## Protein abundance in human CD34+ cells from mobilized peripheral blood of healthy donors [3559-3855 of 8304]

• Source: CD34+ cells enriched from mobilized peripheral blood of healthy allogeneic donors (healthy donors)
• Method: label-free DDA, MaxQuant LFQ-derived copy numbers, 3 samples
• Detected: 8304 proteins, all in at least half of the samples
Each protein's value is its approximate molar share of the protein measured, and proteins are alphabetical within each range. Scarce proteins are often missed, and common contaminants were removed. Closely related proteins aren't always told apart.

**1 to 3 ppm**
• ABCB10
• ABCB7
• ABLIM1
• AGO1
• AGO2
• AGO3
• AIF1L
• ALG1
• ALG10
• ALOX5
• AMT
• ANAPC7
• AP1G2
• APOA2
• APOBEC3G
• APOH
• ARSB
• ASCC1
• ASRGL1
• ATG4B
• ATG7
• ATP2A1
• ATRX
• AUP1
• BAK1
• BET1L
• BMS1
• BPGM
• BRAT1
• BRD8
• BUD13
• C12orf57
• C15orf40
• C17orf75
• C19orf25
• C2orf76
• C8orf33
• CAB39L
• CAMP
• CBX8
• CCDC9
• CCDC97
• CD37
• CD48
• CD53
• CDC23
• CDKN1B
• CERS2
• CETN3
• CHCHD5
• CHCHD6
• CHEK2
• CHMP2B
• CHMP7
• CIAO2A
• CIAO3
• CLCC1
• COG2
• COIL
• COQ3
• CTR9
• CTSW
• CUX1
• CXXC1
• CYTH1
• DHCR7
• DHRS7B
• DNAAF10
• DNAJC3
• DPH5
• DSCC1
• DTNBP1
• EARS2
• EBP
• EFL1
• EHD4
• EHHADH
• EIF4G3
• EIPR1
• ELP1
• ELP4
• ELP6
• EMP3
• ENGASE
• EPB41L3
• ERCC2
• ERLEC1
• EVI2B
• EXOC1
• FAM117A
• FANCI
• FHOD1
• FIBP
• FKBP15
• FOXRED1
• GALK2
• GALM
• GAPVD1
• GGPS1
• GHDC
• GIMAP8
• GNAI1
• GRAP
• GSK3A
• GSK3B
• GTF2A1
• GTF2E1
• GTF2H4
• GTF3C2
• GYS1
• HARS2
• HDAC3
• HINT3
• HIRIP3
• HLA-H
• HMOX1
• HSP90AA4P
• HVCN1
• IL18R1
• INTS4
• IRAK4
• KBTBD11
• LCMT1
• LDAH
• LGALS8
• LIMA1
• LIMD1
• LPP
• LRRFIP2
• LSS
• MAP4K1
• MBD1
• MED10
• MED20
• MED30
• MFN2
• MLH1
• MOCS3
• MRM3
• MRPS30
• MTOR
• MTPAP
• MYEF2
• MYLK3
• MZT2B
• NAA16
• NAA20
• NADSYN1
• NAXD
• NCOA7
• NCOR1
• NDRG1
• NDUFC1
• NIBAN2
• NKRF
• NMD3
• NOL10
• NOL6
• NOL7
• NPEPL1
• NPR3
• NPTN
• NR2C2
• NTMT1
• NUP188
• ORC2
• ORC4
• ORC5
• OTUD6B
• PANK4
• PARP14
• PDK1
• PDLIM5
• PDP1
• PET100
• PEX14
• PGM3
• PHKB
• PHKG2
• PIK3C3
• PLA2G4A
• PLEKHA2
• PLOD3
• POLA2
• POLG
• POLG2
• POLR1B
• POLR3A
• PPP2R5A
• PRCC
• PRKAA1
• PRKCQ
• PRPF39
• PRXL2B
• PSAT1
• PSMB5
• PSTPIP1
• PUM1
• PURB
• PXN
• QRICH1
• RABEP1
• RABIF
• RB1
• RBM7
• RBMX2
• RBMXL1
• RBPJ
• REPIN1
• RGS14
• RILPL2
• RIOX1
• RIPK1
• RNF214
• RNF7
• RPP40
• RPRD2
• RPS6KA4
• RPUSD2
• RRP15
• RSRC2
• RTN3
• SAAL1
• SAMSN1
• SCAF11
• SCML2
• SELENOW
• SHOC2
• SHPK
• SIRT2
• SIRT3
• SLC25A15
• SLC25A40
• SLC35B2
• SMAD1
• SMAD3
• SMIM12
• SMIM7
• SNX15
• SP110
• SPAST
• SPOUT1
• SRA1
• SRPK2
• STAP1
• STARD3NL
• STEEP1
• STRN3
• STX10
• STX3
• TACC1
• TAF12
• TANGO2
• TBC1D10C
• TBC1D9B
• TBK1
• TCEAL5
• TESC
• TGFBRAP1
• TICAM2
• TMUB1
• TRAPPC5
• TRAPPC6B
• TRIP6
• TRMT5
• TRMT61A
• TTC5
• TTC9C
• TUBA1C
• TXNDC9
• TYROBP
• UBE2J1
• UBE2O
• UBE4A
• UQCC1
• UQCC6
• URI1
• USF1
• USP9X
• UTP20
• VCPIP1
• VIRMA
• VPS51
• VPS72
• WAC
• WDHD1
• WDR11
• WDR46
• WDR75
• WDR91
• XPO4
• YTHDC1
• ZC4H2
• ZCCHC17
• ZFAND1
• ZNF593
• ZNF622